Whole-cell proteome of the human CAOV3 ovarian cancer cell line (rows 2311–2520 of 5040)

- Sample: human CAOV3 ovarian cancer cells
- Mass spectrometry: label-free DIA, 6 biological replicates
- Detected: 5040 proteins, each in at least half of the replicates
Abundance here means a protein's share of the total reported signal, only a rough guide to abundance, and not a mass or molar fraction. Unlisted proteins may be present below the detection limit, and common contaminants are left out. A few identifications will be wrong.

Coiled-coil domain-containing protein 22 (CCDC22): 58 ppm; RNA-binding protein 28 (RBM28): 58 ppm; Tubulointerstitial nephritis antigen-like (TINAGL1): 58 ppm, detected in 5 of 6; Large ribosomal subunit protein bL28m (MRPL28): 58 ppm, detected in 5 of 6; 2',5'-phosphodiesterase 12 (PDE12): 58 ppm; Syntaxin-17 (STX17): 58 ppm, detected in 4 of 6; AT-rich interactive domain-containing protein 2 (ARID2): 58 ppm; Torsin-1A-interacting protein 1 (TOR1AIP1): 57 ppm; Structural maintenance of chromosomes protein 2 (SMC2): 57 ppm; Cleavage and polyadenylation specificity factor subunit 2 (CPSF2): 57 ppm; Serine/threonine-protein phosphatase 2B catalytic subunit beta isoform (PPP3CB/PPP3CA): 57 ppm; Transmembrane protein 59 (TMEM59): 57 ppm; Cullin-3 (CUL3): 57 ppm; Glutathione S-transferase Mu 2 (GSTM2): 57 ppm; Large subunit GTPase 1 homolog (LSG1): 57 ppm; Collagen alpha-1(XVIII) chain (COL18A1): 57 ppm; Tripeptidyl-peptidase 1 (TPP1): 57 ppm; Beta-catenin-like protein 1 (CTNNBL1): 57 ppm; Cleavage and polyadenylation specificity factor subunit 3 (CPSF3): 57 ppm; Coatomer subunit gamma-2 (COPG2): 57 ppm; F-box only protein 7 (FBXO7): 57 ppm.
Cytokine-like nuclear factor N-PAC (GLYR1): 57 ppm; Integrin alpha-V (ITGAV): 57 ppm; Golgin subfamily A member 7 (GOLGA7): 57 ppm, detected in 5 of 6; DNA polymerase epsilon subunit 4 (POLE4): 57 ppm; Transmembrane protein 230 (TMEM230): 57 ppm; Ras-related protein R-Ras (RRAS): 57 ppm; E3 ubiquitin-protein ligase HUWE1 (HUWE1): 57 ppm; Pseudouridylate synthase TRUB1 (TRUB1): 57 ppm; Transducin beta-like protein 3 (TBL3): 57 ppm; TAF6-like RNA polymerase II p300/CBP-associated factor-associated factor 65 kDa subunit 6L (TAF6L): 57 ppm; Parafibromin (CDC73): 56 ppm; Cleavage stimulation factor subunit 2 (CSTF2): 56 ppm; CDGSH iron-sulfur domain-containing protein 1 (CISD1): 56 ppm; Rab3 GTPase-activating protein catalytic subunit (RAB3GAP1): 56 ppm; Cytochrome c oxidase assembly protein COX20, mitochondrial (COX20): 56 ppm; Pumilio homolog 1 (PUM1): 56 ppm; COP9 signalosome complex subunit 7b (COPS7B): 56 ppm; Integrin-linked kinase-associated serine/threonine phosphatase 2C (ILKAP): 56 ppm; Phosphatidylinositol-3-phosphatase SAC1 (SACM1L): 56 ppm; Antigen peptide transporter 1 (TAP1): 56 ppm; U3 small nucleolar ribonucleoprotein protein IMP3 (IMP3): 56 ppm.
Nuclear pore complex protein Nup98-Nup96 (NUP98): 56 ppm; Serine beta-lactamase-like protein LACTB, mitochondrial (LACTB): 56 ppm, detected in 5 of 6; U3 small nucleolar RNA-associated protein 18 homolog (UTP18): 56 ppm; MARCKS-related protein (MARCKSL1): 56 ppm; Signal transducing adapter molecule 1 (STAM): 56 ppm; Ribosomal RNA processing protein 1 homolog A (RRP1): 56 ppm; Nuclear pore complex protein Nup50 (NUP50): 56 ppm; AP-3 complex subunit mu-1 (AP3M1): 56 ppm; Tyrosine-protein phosphatase non-receptor type 2 (PTPN2): 56 ppm, detected in 5 of 6; Sortilin (SORT1): 56 ppm; Protein SON (SON): 56 ppm; COP9 signalosome complex subunit 8 (COPS8): 56 ppm; Acyl-coenzyme A thioesterase 9, mitochondrial (ACOT9): 56 ppm; Kinesin-like protein KIF11 (KIF11): 56 ppm; Hippocalcin-like protein 1 (HPCAL1): 56 ppm, detected in 5 of 6; Radixin (RDX): 56 ppm; Microtubule-actin cross-linking factor 1, isoforms 1/2/3/4/5 (MACF1): 56 ppm; Haloacid dehalogenase-like hydrolase domain-containing protein 3 (HDHD3): 56 ppm; Selenide, water dikinase 1 (SEPHS1): 56 ppm; Endoplasmic reticulum metallopeptidase 1 (ERMP1): 55 ppm; RNA-binding motif, single-stranded-interacting protein 1 (RBMS1): 55 ppm.
Zinc finger protein 114 (ZNF114): 55 ppm; Large ribosomal subunit protein mL48 (MRPL48): 55 ppm; Cyclin-dependent kinase 5 (CDK5): 55 ppm; Alpha-galactosidase A (GLA): 55 ppm; TBC1 domain family member 23 (TBC1D23): 55 ppm; Serine/threonine-protein kinase VRK1 (VRK1): 55 ppm; KIF-binding protein (KIFBP): 55 ppm; ORM1-like protein 3 (ORMDL3): 55 ppm; Receptor-type tyrosine-protein phosphatase F (PTPRF): 55 ppm; S-methyl-5'-thioadenosine phosphorylase (MTAP): 55 ppm; Pre-mRNA-splicing factor ISY1 homolog (ISY1): 55 ppm; Eukaryotic peptide chain release factor GTP-binding subunit ERF3A (GSPT1/GSPT2): 55 ppm; Exosome complex component RRP45 (EXOSC9): 55 ppm; Actin filament-associated protein 1-like 2 (AFAP1L2): 55 ppm; Heme-binding protein 2 (HEBP2): 55 ppm; E3 ubiquitin-protein ligase MARCHF5 (MARCHF5): 55 ppm; Phosphoribosyltransferase domain-containing protein 1 (PRTFDC1): 55 ppm; Polypeptide N-acetylgalactosaminyltransferase 3 (GALNT3): 55 ppm; Transcription elongation factor SPT4 (SUPT4H1): 55 ppm; Alpha-N-acetylglucosaminidase (NAGLU): 55 ppm; Ankycorbin (RAI14): 55 ppm.
Protein RRP5 homolog (PDCD11): 55 ppm; DnaJ homolog subfamily A member 2 (DNAJA2): 55 ppm; tRNA (34-2'-O)-methyltransferase regulator WDR6 (WDR6): 55 ppm; Ubiquitin-like protein 4A (UBL4A): 55 ppm; Nuclear factor NF-kappa-B p100 subunit (NFKB2): 55 ppm; WW domain-binding protein 11 (WBP11): 55 ppm; Melanoma-associated antigen D2 (MAGED2): 55 ppm; Glutamine amidotransferase-like class 1 domain-containing protein 3, mitochondrial (GATD3): 55 ppm; Deoxyhypusine synthase (DHPS): 54 ppm; Small ribosomal subunit protein uS7m (MRPS7): 54 ppm; Ras-related protein Rab-3A (RAB3A): 54 ppm; Rho guanine nucleotide exchange factor 2 (ARHGEF2): 54 ppm; Mesothelin (MSLN): 54 ppm; Histone-binding protein RBBP7 (RBBP7): 54 ppm; Pre-rRNA-processing protein TSR1 homolog (TSR1): 54 ppm; Xaa-Arg dipeptidase (PM20D2): 54 ppm; RNA 3'-terminal phosphate cyclase (RTCA): 54 ppm; Protein IWS1 homolog (IWS1): 54 ppm; Rho GTPase-activating protein 4 (ARHGAP4): 54 ppm; Epidermal growth factor receptor kinase substrate 8-like protein 1 (EPS8L1): 54 ppm; NHS-like protein 3 (NHSL3): 54 ppm.
Stearoyl-CoA desaturase (SCD): 54 ppm; Probable ATP-dependent RNA helicase DDX27 (DDX27): 54 ppm; Aminopeptidase N (ANPEP): 54 ppm; Exosome complex exonuclease RRP44 (DIS3): 54 ppm; Protein pelota homolog (PELO): 54 ppm; Ubiquitin-like modifier-activating enzyme ATG7 (ATG7): 54 ppm; Rab3 GTPase-activating protein non-catalytic subunit (RAB3GAP2): 54 ppm; Nuclear pore complex protein Nup153 (NUP153): 54 ppm; TATA-binding protein-associated factor 2N (TAF15): 54 ppm; Heme oxygenase 2 (HMOX2): 54 ppm; Large ribosomal subunit protein mL40 (MRPL40): 54 ppm; Bifunctional 3'-phosphoadenosine 5'-phosphosulfate synthase 1 (PAPSS1): 53 ppm; WAS/WASL-interacting protein family member 2 (WIPF2): 53 ppm; Methylthioribose-1-phosphate isomerase (MRI1): 53 ppm; Metastasis-associated protein MTA3 (MTA3): 53 ppm; Translocation protein SEC63 homolog (SEC63): 53 ppm; Protein phosphatase 1B (PPM1B): 53 ppm; Oxysterol-binding protein-related protein 9 (OSBPL9): 53 ppm; Nucleoporin SEH1 (SEH1L): 53 ppm; Ras-associated and pleckstrin homology domains-containing protein 1 (RAPH1): 53 ppm; Anillin (ANLN): 53 ppm.
Replication factor C subunit 3 (RFC3): 53 ppm; THO complex subunit 1 (THOC1): 53 ppm; Ubiquitin/ISG15-conjugating enzyme E2 L6 (UBE2L6): 53 ppm; Retrotransposon-derived protein PEG10 (PEG10): 53 ppm; Insulin-like growth factor 2 mRNA-binding protein 2 (IGF2BP2): 53 ppm; Lysosomal alpha-mannosidase (MAN2B1): 53 ppm; Exocyst complex component 8 (EXOC8): 53 ppm; Ribosome biogenesis protein WDR12 (WDR12): 53 ppm; Coiled-coil domain-containing protein 124 (CCDC124): 53 ppm; Serine palmitoyltransferase 2 (SPTLC2): 53 ppm; Secretory carrier-associated membrane protein 3 (SCAMP3): 53 ppm; Cdc42 effector protein 1 (CDC42EP1): 53 ppm; Procollagen-lysine,2-oxoglutarate 5-dioxygenase 1 (PLOD1): 53 ppm; WASH complex subunit 2A (WASHC2A): 53 ppm; Insulin-like growth factor 2 mRNA-binding protein 3 (IGF2BP3): 53 ppm, detected in 5 of 6; Phosphatidylinositol 3,4,5-trisphosphate 5-phosphatase 2 (INPPL1): 53 ppm; Zinc finger CCCH domain-containing protein 14 (ZC3H14): 52 ppm; Serum paraoxonase/lactonase 3 (PON3): 52 ppm; WD repeat-containing protein 11 (WDR11): 52 ppm; Prolyl 3-hydroxylase 1 (P3H1): 52 ppm; Enolase-phosphatase E1 (ENOPH1): 52 ppm.
Thrombospondin-1 (THBS1): 52 ppm; Tyrosine-protein kinase HCK (HCK): 52 ppm; Ubiquitin carboxyl-terminal hydrolase 10 (USP10): 52 ppm; Acetyl-CoA carboxylase 1 (ACACA): 52 ppm; Prostaglandin reductase 2 (PTGR2): 52 ppm; Palmitoyltransferase ZDHHC5 (ZDHHC5): 52 ppm; Bystin (BYSL): 52 ppm; Cytochrome c oxidase subunit NDUFA4 (NDUFA4): 52 ppm; Rac GTPase-activating protein 1 (RACGAP1): 52 ppm; Cytochrome c oxidase subunit 7A2, mitochondrial (COX7A2): 52 ppm; NADH dehydrogenase [ubiquinone] iron-sulfur protein 8, mitochondrial (NDUFS8): 52 ppm; NADH dehydrogenase [ubiquinone] 1 alpha subcomplex subunit 11 (NDUFA11): 52 ppm; Protein HGH1 homolog (HGH1): 52 ppm; Gamma-interferon-inducible protein 16 (IFI16): 52 ppm; Protein FAM107B (FAM107B): 52 ppm; THO complex subunit 6 (THOC6): 52 ppm; Caspase-3 (CASP3): 52 ppm; AN1-type zinc finger protein 6 (ZFAND6): 52 ppm; Adhesion G-protein coupled receptor G1 (ADGRG1): 52 ppm; Protein S100-A16 (S100A16): 52 ppm; Kynurenine--oxoglutarate transaminase 3 (KYAT3): 52 ppm.
Retinoblastoma-binding protein 5 (RBBP5): 51 ppm; Large ribosomal subunit protein uL16m (MRPL16): 51 ppm; Golgi pH regulator A (GPR89A/GPR89B): 51 ppm; Early endosome antigen 1 (EEA1): 51 ppm; LIM and calponin homology domains-containing protein 1 (LIMCH1): 51 ppm; Transcription initiation factor IIB (GTF2B): 51 ppm; Transformer-2 protein homolog beta (TRA2B): 51 ppm; NADH dehydrogenase [ubiquinone] 1 alpha subcomplex subunit 12 (NDUFA12): 51 ppm; Microtubule-associated protein RP/EB family member 3 (MAPRE3): 51 ppm; Chromodomain-helicase-DNA-binding protein 1-like (CHD1L): 51 ppm; GPI-anchor transamidase (PIGK): 51 ppm; Serine palmitoyltransferase 1 (SPTLC1): 51 ppm; Nurim (NRM): 51 ppm; Vinexin (SORBS3): 51 ppm; Queuosine 5'-phosphate N-glycosylase/hydrolase (QNG1): 51 ppm; Small ribosomal subunit protein mS39 (PTCD3): 51 ppm; TATA-binding protein-associated factor 172 (BTAF1): 51 ppm; Tissue factor (F3): 51 ppm; Target of EGR1 protein 1 (TOE1): 51 ppm; Golgi to ER traffic protein 4 homolog (GET4): 51 ppm; Ubiquitin domain-containing protein UBFD1 (UBFD1): 51 ppm.
Glucocorticoid receptor (NR3C1): 51 ppm; ATP-dependent RNA helicase DHX29 (DHX29): 51 ppm; Cellular retinoic acid-binding protein 1 (CRABP1): 51 ppm; Plasma alpha-L-fucosidase (FUCA2): 51 ppm; Mixed lineage kinase domain-like protein (MLKL): 51 ppm, detected in 4 of 6; Sulfate transporter (SLC26A2): 51 ppm; U4/U6 small nuclear ribonucleoprotein Prp4 (PRPF4): 51 ppm; Periodic tryptophan protein 2 homolog (PWP2): 51 ppm; Large ribosomal subunit protein bL21m (MRPL21): 51 ppm; Beta-2-syntrophin (SNTB2): 51 ppm; Actin-histidine N-methyltransferase (SETD3): 51 ppm; Negative elongation factor C/D (NELFCD): 51 ppm; Cyclin-dependent kinase 9 (CDK9): 51 ppm; PDZ and LIM domain protein 2 (PDLIM2): 50 ppm; Golgi-specific brefeldin A-resistance guanine nucleotide exchange factor 1 (GBF1): 50 ppm; Translin-associated protein X (TSNAX): 50 ppm; Sister chromatid cohesion protein PDS5 homolog B (PDS5B): 50 ppm; Dephospho-CoA kinase domain-containing protein (DCAKD): 50 ppm; Large ribosomal subunit protein bL9m (MRPL9): 50 ppm; BET1 homolog (BET1): 50 ppm; Casein kinase I isoform delta (CSNK1D): 50 ppm.